# Fecal metabolites in tumor-bearing female C57BL/6J mice: high-cellulose purified diet with 8% inulin versus low-fiber purified diet under anti-PD-1

Female C57BL/6J mice carrying subcutaneous B16-OVA melanoma tumors were fed purified diets from a week before tumor implantation and treated with anti-PD-1 checkpoint antibody. Feces were sampled the morning after the sixth dose. The high-fiber diet combines abundant cellulose, an insoluble fiber that resists fermentation, with 8% inulin, a soluble fructan readily fermented by gut bacteria. The control diet is low in cellulose and lacks inulin; apart from fiber, both are built from the same refined ingredients.

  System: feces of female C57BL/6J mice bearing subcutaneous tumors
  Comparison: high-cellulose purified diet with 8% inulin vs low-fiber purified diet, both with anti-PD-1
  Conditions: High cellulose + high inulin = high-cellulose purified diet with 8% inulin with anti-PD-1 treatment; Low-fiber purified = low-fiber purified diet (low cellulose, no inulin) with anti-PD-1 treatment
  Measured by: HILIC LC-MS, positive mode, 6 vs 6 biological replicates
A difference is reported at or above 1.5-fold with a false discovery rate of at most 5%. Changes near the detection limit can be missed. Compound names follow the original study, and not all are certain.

Of 231 compounds tested, 33 were higher and 27 lower in “High cellulose + high inulin” than in “Low-fiber purified”.

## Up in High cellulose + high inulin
compound,fold,same direction in
Stearamide,13-fold,6/6
Palmitamide,11-fold,6/6
Phosphorylcholine,11-fold,6/6
N-Acetylvaline,9.7-fold,6/6
ADP-ribose,9.1-fold,6/6
Formylglutathione,8.6-fold,6/6
Glycerophosphocholine,8-fold,6/6
Creatine,7.2-fold,6/6
CMP,7-fold,6/6
1-Methylguanine,6.4-fold,6/6
PE 17:1_18:2,5.6-fold,5/6
LPC 22:6,5.5-fold,6/6
PC 28:0,4.8-fold,6/6
Homomethionine,3.5-fold,6/6
N1-Methyl-4-pyridone-3-carboxamide,3.4-fold,6/6
5-Methylcytosine,3.4-fold,6/6
LPC 14:0,3.4-fold,6/6
LPC 20:3,3.4-fold,6/6
Glutamyl-Alanine,3.1-fold,6/6
N-Acetyllysine,3-fold,6/6
Dimethylglycine,2.9-fold,6/6
Formiminoglutamic acid,2.5-fold,6/6
LPC 16:0,2.4-fold,6/6
LPC 20:4,2.3-fold,6/6
Leu-Ala,2.2-fold,6/6
NAD+,2.2-fold,6/6
N-Acetylornithine,2.1-fold,6/6
Indole-3-acetamide,2.1-fold,6/6
Trimethyllysine,2-fold,6/6
Val-Val,2-fold,6/6
Ornithine,1.9-fold,6/6
LPE O-16:1,1.9-fold,6/6
LPE 18:2,1.9-fold,6/6

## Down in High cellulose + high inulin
name,fold,same direction in
Sphingosine,9.7-fold,6/6
Oleamide,9.6-fold,6/6
PC 20:4_18:0,7.8-fold,6/6
PC 16:0/22:6,7.3-fold,6/6
Histidine,6.8-fold,6/6
CAR 17:0,6.5-fold,6/6
3-Ketosphingosine,6.2-fold,6/6
Dihydroceramide C2,5.9-fold,6/6
Lactose,5.3-fold,6/6
Ser-Leu,4.6-fold,6/6
PE 20:4_19:0,4.3-fold,6/6
Sphingosine 20:1;O2,4.2-fold,6/6
Oleoyl ethyl amide,4.1-fold,6/6
5-Methylcytidine,3.6-fold,6/6
Leucyl-Leucine,3.6-fold,6/6
Palmitoyl serinol,3.6-fold,6/6
Sphinganine,3.5-fold,6/6
CAR DC4:0,3.2-fold,6/6
CAR 18:1,3-fold,6/6
CAR 11:0;Me2,2.8-fold,5/6
PC 18:1/18:2,2.5-fold,5/6
Trimethylhistidine,2.4-fold,6/6
2-Aminooctanoic acid,2.2-fold,6/6
Homocitrulline,2.2-fold,6/6
Glycylproline,2.1-fold,6/6
gamma-Butyrobetaine,2.1-fold,6/6
CAR 3:0,1.9-fold,6/6

Among the higher metabolites are saturated fatty acid amides (stearamide, palmitamide) and choline-containing breakdown products of phosphatidylcholine (phosphorylcholine, glycerophosphocholine). Free sphingoid bases such as sphingosine, sphinganine and 3-ketosphingosine are markedly lower, as are oleamide and several acylcarnitines. Part of this shift also appears with high cellulose alone, so it cannot be attributed to inulin specifically.